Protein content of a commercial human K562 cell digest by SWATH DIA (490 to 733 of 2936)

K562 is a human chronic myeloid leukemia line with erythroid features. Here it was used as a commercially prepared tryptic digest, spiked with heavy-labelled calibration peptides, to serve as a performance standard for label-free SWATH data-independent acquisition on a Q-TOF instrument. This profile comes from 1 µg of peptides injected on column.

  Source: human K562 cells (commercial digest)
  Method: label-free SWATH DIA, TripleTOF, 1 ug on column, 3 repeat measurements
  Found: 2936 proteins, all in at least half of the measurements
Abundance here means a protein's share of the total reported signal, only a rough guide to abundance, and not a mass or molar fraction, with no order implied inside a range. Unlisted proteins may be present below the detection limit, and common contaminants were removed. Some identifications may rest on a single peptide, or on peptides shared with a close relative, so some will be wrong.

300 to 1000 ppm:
{"gene": "AAAS", "description": "Aladin"}
{"gene": "ACAA2", "description": "3-ketoacyl-CoA thiolase, mitochondrial"}
{"gene": "ACADVL", "description": "Very long-chain specific acyl-CoA dehydrogenase, mitochondrial"}
{"gene": "ACAT1", "description": "Acetyl-CoA acetyltransferase, mitochondrial"}
{"gene": "ACIN1", "description": "Apoptotic chromatin condensation inducer in the nucleus"}
{"gene": "ACOT7", "description": "Cytosolic acyl coenzyme A thioester hydrolase"}
{"gene": "ACP1", "description": "Low molecular weight phosphotyrosine protein phosphatase"}
{"gene": "ACTN1", "description": "Alpha-actinin-1"}
{"gene": "ADAR", "description": "Double-stranded RNA-specific adenosine deaminase"}
{"gene": "ADSS2", "description": "Adenylosuccinate synthetase isozyme 2"}
{"gene": "AGK", "description": "Acylglycerol kinase, mitochondrial"}
{"gene": "AGPS", "description": "Alkyldihydroxyacetonephosphate synthase, peroxisomal"}
{"gene": "AHSA1", "description": "Activator of 90 kDa heat shock protein ATPase homolog 1"}
{"gene": "AKR1A1", "description": "Aldo-keto reductase family 1 member A1"}
{"gene": "AKR1C1", "description": "Aldo-keto reductase family 1 member C1"}
{"gene": "ALDH1A2", "description": "Retinal dehydrogenase 2"}
{"gene": "ANXA11", "description": "Annexin A11"}
{"gene": "ANXA7", "description": "Annexin A7"}
{"gene": "AP2A1", "description": "AP-2 complex subunit alpha-1"}
{"gene": "AP2B1", "description": "AP-2 complex subunit beta"}
{"gene": "APEX1", "description": "DNA repair nuclease/redox regulator APEX1"}
{"gene": "ARPC1B", "description": "Actin-related protein 2/3 complex subunit 1B"}
{"gene": "ARPC2", "description": "Actin-related protein 2/3 complex subunit 2"}
{"gene": "ATP1A1", "description": "Sodium/potassium-transporting ATPase subunit alpha-1"}
{"gene": "ATP6V1B2", "description": "V-type proton ATPase subunit B, brain isoform"}
{"gene": "ATXN2L", "description": "Ataxin-2-like protein"}
{"gene": "BCAS2", "description": "Pre-mRNA-splicing factor SPF27"}
{"gene": "BLVRA", "description": "Biliverdin reductase A"}
{"gene": "BSG", "description": "Basigin"}
{"gene": "BZW1", "description": "eIF5-mimic protein 2"}
{"gene": "BZW2", "description": "eIF5-mimic protein 1"}
{"gene": "CALB1", "description": "Calbindin"}
{"gene": "CAPN1", "description": "Calpain-1 catalytic subunit"}
{"gene": "CAPRIN1", "description": "Caprin-1"}
{"gene": "CBX3", "description": "Chromobox protein homolog 3"}
{"gene": "CD2BP2", "description": "CD2 antigen cytoplasmic tail-binding protein 2"}
{"gene": "CDC5L", "description": "Cell division cycle 5-like protein"}
{"gene": "CDK11B", "description": "Cyclin-dependent kinase 11B"}
{"gene": "CDV3", "description": "Protein CDV3 homolog"}
{"gene": "CELF1", "description": "CUGBP Elav-like family member 1"}
{"gene": "CHERP", "description": "Calcium homeostasis endoplasmic reticulum protein"}
{"gene": "CLTA", "description": "Clathrin light chain A"}
{"gene": "CNDP2", "description": "Cytosolic non-specific dipeptidase"}
{"gene": "COPA", "description": "Coatomer subunit alpha"}
{"gene": "COPB1", "description": "Coatomer subunit beta"}
{"gene": "COPE", "description": "Coatomer subunit epsilon"}
{"gene": "COPS4", "description": "COP9 signalosome complex subunit 4"}
{"gene": "COPZ1", "description": "Coatomer subunit zeta-1"}
{"gene": "CPOX", "description": "Oxygen-dependent coproporphyrinogen-III oxidase, mitochondrial"}
{"gene": "CPSF6", "description": "Cleavage and polyadenylation specificity factor subunit 6"}
{"gene": "CSNK2B", "description": "Casein kinase II subunit beta"}
{"gene": "CTH", "description": "Cystathionine gamma-lyase"}
{"gene": "CTPS1", "description": "CTP synthase 1"}
{"gene": "CYRIB", "description": "CYFIP-related Rac1 interactor B"}
{"gene": "DAP3", "description": "Small ribosomal subunit protein mS29"}
{"gene": "DCTPP1", "description": "dCTP pyrophosphatase 1"}
{"gene": "DDX19A", "description": "ATP-dependent RNA helicase DDX19A"}
{"gene": "DDX39A", "description": "ATP-dependent RNA helicase DDX39A"}
{"gene": "DIAPH1", "description": "Protein diaphanous homolog 1"}
{"gene": "DKC1", "description": "H/ACA ribonucleoprotein complex subunit DKC1"}
{"gene": "DNAJC7", "description": "DnaJ homolog subfamily C member 7"}
{"gene": "DNM1L", "description": "Dynamin-1-like protein"}
{"gene": "DNM2", "description": "Dynamin-2"}
{"gene": "DOHH", "description": "Deoxyhypusine hydroxylase"}
{"gene": "DRG1", "description": "Developmentally-regulated GTP-binding protein 1"}
{"gene": "ECHS1", "description": "Enoyl-CoA hydratase, mitochondrial"}
{"gene": "EEF1B2", "description": "Elongation factor 1-beta"}
{"gene": "EEF1E1", "description": "Eukaryotic translation elongation factor 1 epsilon-1"}
{"gene": "EIF2B3", "description": "Translation initiation factor eIF2B subunit gamma"}
{"gene": "EIF2S2", "description": "Eukaryotic translation initiation factor 2 subunit 2"}
{"gene": "EIF3G", "description": "Eukaryotic translation initiation factor 3 subunit G"}
{"gene": "EIF3K", "description": "Eukaryotic translation initiation factor 3 subunit K"}
{"gene": "ETFA", "description": "Electron transfer flavoprotein subunit alpha, mitochondrial"}
{"gene": "EWSR1", "description": "RNA-binding protein EWS"}
{"gene": "FAH", "description": "Fumarylacetoacetase"}
{"gene": "FBL", "description": "rRNA 2'-O-methyltransferase fibrillarin"}
{"gene": "FDPS", "description": "Farnesyl pyrophosphate synthase"}
{"gene": "FLNC", "description": "Filamin-C"}
{"gene": "FUS", "description": "RNA-binding protein FUS"}
{"gene": "GALE", "description": "UDP-glucose 4-epimerase"}
{"gene": "GFPT1", "description": "Glutamine--fructose-6-phosphate aminotransferase [isomerizing] 1"}
{"gene": "GLOD4", "description": "Glyoxalase domain-containing protein 4"}
{"gene": "GRB2", "description": "Growth factor receptor-bound protein 2"}
{"gene": "GTSF1", "description": "Gametocyte-specific factor 1"}
{"gene": "HDAC1", "description": "Histone deacetylase 1"}
{"gene": "HK1", "description": "Hexokinase-1"}
{"gene": "HNRNPM", "description": "Heterogeneous nuclear ribonucleoprotein M"}
{"gene": "HNRNPUL1", "description": "Heterogeneous nuclear ribonucleoprotein U-like protein 1"}
{"gene": "HSD17B4", "description": "Peroxisomal multifunctional enzyme type 2"}
{"gene": "HSPA14", "description": "Heat shock 70 kDa protein 14"}
{"gene": "IDH3A", "description": "Isocitrate dehydrogenase [NAD] subunit alpha, mitochondrial"}
{"gene": "KDM1A", "description": "Lysine-specific histone demethylase 1A"}
{"gene": "KHDRBS1", "description": "KH domain-containing, RNA-binding, signal transduction-associated protein 1"}
{"gene": "KPNA4", "description": "Importin subunit alpha-3"}
{"gene": "LARS1", "description": "Leucine--tRNA ligase, cytoplasmic"}
{"gene": "LASP1", "description": "LIM and SH3 domain protein 1"}
{"gene": "LETM1", "description": "Mitochondrial proton/calcium exchanger protein"}
{"gene": "LGALS1", "description": "Galectin-1"}
{"gene": "LMNB2", "description": "Lamin-B2"}
{"gene": "LTA4H", "description": "Leukotriene A-4 hydrolase"}
{"gene": "LYAR", "description": "Cell growth-regulating nucleolar protein"}
{"gene": "MARS1", "description": "Methionine--tRNA ligase, cytoplasmic"}
{"gene": "MAT2B", "description": "Methionine adenosyltransferase 2 subunit beta"}
{"gene": "METAP2", "description": "Methionine aminopeptidase 2"}
{"gene": "MRPL12", "description": "Large ribosomal subunit protein bL12m"}
{"gene": "MSH6", "description": "DNA mismatch repair protein Msh6"}
{"gene": "MT-CO2", "description": "Cytochrome c oxidase subunit 2"}
{"gene": "MTA2", "description": "Metastasis-associated protein MTA2"}
{"gene": "MTREX", "description": "Exosome RNA helicase MTR4"}
{"gene": "MYH10", "description": "Myosin-10"}
{"gene": "NAA10", "description": "N-alpha-acetyltransferase 10"}
{"gene": "NAA15", "description": "N-alpha-acetyltransferase 15, NatA auxiliary subunit"}
{"gene": "NACA2", "description": "Nascent polypeptide-associated complex subunit alpha-2"}
{"gene": "NOB1", "description": "RNA-binding protein NOB1"}
{"gene": "NOC2L", "description": "Nucleolar complex protein 2 homolog"}
{"gene": "NOL9", "description": "Polynucleotide 5'-hydroxyl-kinase NOL9"}
{"gene": "NOP16", "description": "Nucleolar protein 16"}
{"gene": "NOP58", "description": "Nucleolar protein 58"}
{"gene": "NPEPPS", "description": "Puromycin-sensitive aminopeptidase"}
{"gene": "NUDT5", "description": "ADP-sugar pyrophosphatase"}
{"gene": "NUMA1", "description": "Nuclear mitotic apparatus protein 1"}
{"gene": "NUP153", "description": "Nuclear pore complex protein Nup153"}
{"gene": "NXF1", "description": "Nuclear RNA export factor 1"}
{"gene": "PCYT2", "description": "Ethanolamine-phosphate cytidylyltransferase"}
{"gene": "PDLIM5", "description": "PDZ and LIM domain protein 5"}
{"gene": "PKLR", "description": "Pyruvate kinase PKLR"}
{"gene": "PKP3", "description": "Plakophilin-3"}
{"gene": "POMP", "description": "Proteasome maturation protein"}
{"gene": "PPID", "description": "Peptidyl-prolyl cis-trans isomerase D"}
{"gene": "PPIL1", "description": "Peptidyl-prolyl cis-trans isomerase-like 1"}
{"gene": "PPM1G", "description": "Protein phosphatase 1G"}
{"gene": "PRKCSH", "description": "Glucosidase 2 subunit beta"}
{"gene": "PRMT5", "description": "Protein arginine N-methyltransferase 5"}
{"gene": "PRPF19", "description": "Pre-mRNA-processing factor 19"}
{"gene": "PSAP", "description": "Prosaposin"}
{"gene": "PSMA3", "description": "Proteasome subunit alpha type-3"}
{"gene": "PSMB3", "description": "Proteasome subunit beta type-3"}
{"gene": "PSMB4", "description": "Proteasome subunit beta type-4"}
{"gene": "PSMC2", "description": "26S proteasome regulatory subunit 7"}
{"gene": "PSMC5", "description": "26S proteasome regulatory subunit 8"}
{"gene": "PSMD1", "description": "26S proteasome non-ATPase regulatory subunit 1"}
{"gene": "PSMD12", "description": "26S proteasome non-ATPase regulatory subunit 12"}
{"gene": "PSMD13", "description": "26S proteasome non-ATPase regulatory subunit 13"}
{"gene": "PSMF1", "description": "Proteasome inhibitor PI31 subunit"}
{"gene": "PSPC1", "description": "Paraspeckle component 1"}
{"gene": "PTGES3", "description": "Prostaglandin E synthase 3"}
{"gene": "PTPN1", "description": "Tyrosine-protein phosphatase non-receptor type 1"}
{"gene": "PYCR2", "description": "Pyrroline-5-carboxylate reductase 2"}
{"gene": "QKI", "description": "KH domain-containing RNA-binding protein QKI"}
{"gene": "RAC1", "description": "Ras-related C3 botulinum toxin substrate 1"}
{"gene": "RAD21", "description": "Double-strand-break repair protein rad21 homolog"}
{"gene": "RAD50", "description": "DNA repair protein RAD50"}
{"gene": "RAE1", "description": "mRNA export factor RAE1"}
{"gene": "RALY", "description": "RNA-binding protein Raly"}
{"gene": "RANBP2", "description": "E3 SUMO-protein ligase RanBP2"}
{"gene": "RANBP3", "description": "Ran-binding protein 3"}
{"gene": "RAVER1", "description": "Ribonucleoprotein PTB-binding 1"}
{"gene": "RBM14", "description": "RNA-binding protein 14"}
{"gene": "RBM4", "description": "RNA-binding protein 4"}
{"gene": "RBM8A", "description": "RNA-binding protein 8A"}
{"gene": "RNPEP", "description": "Aminopeptidase B"}
{"gene": "RO60", "description": "RNA-binding protein RO60"}
{"gene": "RPA1", "description": "Replication protein A 70 kDa DNA-binding subunit"}
{"gene": "RPL10A", "description": "Large ribosomal subunit protein uL1"}
{"gene": "RPL36AL", "description": "Ribosomal protein eL42-like"}
{"gene": "RPL37A", "description": "Large ribosomal subunit protein eL43"}
{"gene": "RPLP1", "description": "Large ribosomal subunit protein P1"}
{"gene": "RPS13", "description": "Small ribosomal subunit protein uS15"}
{"gene": "RPS27A", "description": "Ubiquitin-ribosomal protein eS31 fusion protein"}
{"gene": "RPS5", "description": "Small ribosomal subunit protein uS7"}
{"gene": "RRM2", "description": "Ribonucleoside-diphosphate reductase subunit M2"}
{"gene": "RRP9", "description": "U3 small nucleolar RNA-interacting protein 2"}
{"gene": "S100A11", "description": "Protein S100-A11"}
{"gene": "SAE1", "description": "SUMO-activating enzyme subunit 1"}
{"gene": "SARNP", "description": "SAP domain-containing ribonucleoprotein"}
{"gene": "SDHA", "description": "Succinate dehydrogenase [ubiquinone] flavoprotein subunit, mitochondrial"}
{"gene": "SDHB", "description": "Succinate dehydrogenase [ubiquinone] iron-sulfur subunit, mitochondrial"}
{"gene": "SEPTIN7", "description": "Septin-7"}
{"gene": "SERPINB9", "description": "Serpin B9"}
{"gene": "SERPINH1", "description": "Serpin H1"}
{"gene": "SGTA", "description": "Small glutamine-rich tetratricopeptide repeat-containing protein alpha"}
{"gene": "SKP1", "description": "S-phase kinase-associated protein 1"}
{"gene": "SMAP2", "description": "Stromal membrane-associated protein 2"}
{"gene": "SMARCA5", "description": "SWI/SNF-related matrix-associated actin-dependent regulator of chromatin subfamily A member 5"}
{"gene": "SMS", "description": "Spermine synthase"}
{"gene": "SMU1", "description": "WD40 repeat-containing protein SMU1"}
{"gene": "SNRPD3", "description": "Small nuclear ribonucleoprotein Sm D3"}
{"gene": "SON", "description": "Protein SON"}
{"gene": "SRI", "description": "Sorcin"}
{"gene": "SRM", "description": "Spermidine synthase"}
{"gene": "SRP14", "description": "Signal recognition particle 14 kDa protein"}
{"gene": "SRP72", "description": "Signal recognition particle subunit SRP72"}
{"gene": "SRP9", "description": "Signal recognition particle 9 kDa protein"}
{"gene": "SRRM1", "description": "Serine/arginine repetitive matrix protein 1"}
{"gene": "SRRM2", "description": "Serine/arginine repetitive matrix protein 2"}
{"gene": "SSRP1", "description": "FACT complex subunit SSRP1"}
{"gene": "SUPT16H", "description": "FACT complex subunit SPT16"}
{"gene": "SUPT5H", "description": "Transcription elongation factor SPT5"}
{"gene": "TARS1", "description": "Threonine--tRNA ligase 1, cytoplasmic"}
{"gene": "TCEA1", "description": "Transcription elongation factor A protein 1"}
{"gene": "TES", "description": "Testin"}
{"gene": "TGM2", "description": "Protein-glutamine gamma-glutamyltransferase 2"}
{"gene": "THOP1", "description": "Thimet oligopeptidase"}
{"gene": "TIMM9", "description": "Mitochondrial import inner membrane translocase subunit Tim9"}
{"gene": "TMPO", "description": "Lamina-associated polypeptide 2, isoform alpha"}
{"gene": "TNPO1", "description": "Transportin-1"}
{"gene": "TOMM70", "description": "Mitochondrial import receptor subunit TOM70"}
{"gene": "TRMT10C", "description": "tRNA methyltransferase 10 homolog C"}
{"gene": "TRMT112", "description": "Multifunctional methyltransferase subunit TRM112-like protein"}
{"gene": "TSNAX", "description": "Translin-associated protein X"}
{"gene": "TTC1", "description": "Tetratricopeptide repeat protein 1"}
{"gene": "TTLL12", "description": "Tubulin--tyrosine ligase-like protein 12"}
{"gene": "TYMS", "description": "Thymidylate synthase"}
{"gene": "UBA6", "description": "Ubiquitin-like modifier-activating enzyme 6"}
{"gene": "UBE2M", "description": "NEDD8-conjugating enzyme Ubc12"}
{"gene": "UGP2", "description": "UTP--glucose-1-phosphate uridylyltransferase"}
{"gene": "UHRF1", "description": "E3 ubiquitin-protein ligase UHRF1"}
{"gene": "UPF1", "description": "Regulator of nonsense transcripts 1"}
{"gene": "UQCRC1", "description": "Cytochrome b-c1 complex subunit 1, mitochondrial"}
{"gene": "USO1", "description": "General vesicular transport factor p115"}
{"gene": "USP10", "description": "Ubiquitin carboxyl-terminal hydrolase 10"}
{"gene": "USP7", "description": "Ubiquitin carboxyl-terminal hydrolase 7"}
{"gene": "VASP", "description": "Vasodilator-stimulated phosphoprotein"}
{"gene": "VBP1", "description": "Prefoldin subunit 3"}
{"gene": "VPS35", "description": "Vacuolar protein sorting-associated protein 35"}
{"gene": "VRK1", "description": "Serine/threonine-protein kinase VRK1"}
{"gene": "WDR3", "description": "WD repeat-containing protein 3"}
{"gene": "WDR36", "description": "WD repeat-containing protein 36"}
{"gene": "XPO5", "description": "Exportin-5"}
{"gene": "ZC3H15", "description": "Zinc finger CCCH domain-containing protein 15"}

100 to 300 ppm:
{"gene": "CDC37", "name": "Hsp90 co-chaperone Cdc37"}
{"gene": "COPS2", "name": "COP9 signalosome complex subunit 2"}
{"gene": "CSTB", "name": "Cystatin-B"}
{"gene": "EIF4G2", "name": "Eukaryotic translation initiation factor 4 gamma 2"}
{"gene": "EXOSC1", "name": "Exosome complex component CSL4"}
{"gene": "NCBP1", "name": "Nuclear cap-binding protein subunit 1"}
{"gene": "NOLC1", "name": "Nucleolar and coiled-body phosphoprotein 1"}
{"gene": "NRDC", "name": "Nardilysin"}
{"gene": "PPA2", "name": "Inorganic pyrophosphatase 2, mitochondrial"}
{"gene": "RRM1", "name": "Ribonucleoside-diphosphate reductase large subunit"}
{"gene": "SMCHD1", "name": "Structural maintenance of chromosomes flexible hinge domain-containing protein 1"}
{"gene": "TPP2", "name": "Tripeptidyl-peptidase 2"}
{"gene": "TPT1", "name": "Translationally-controlled tumor protein"}
{"gene": "UBE2V2", "name": "Ubiquitin-conjugating enzyme E2 variant 2"}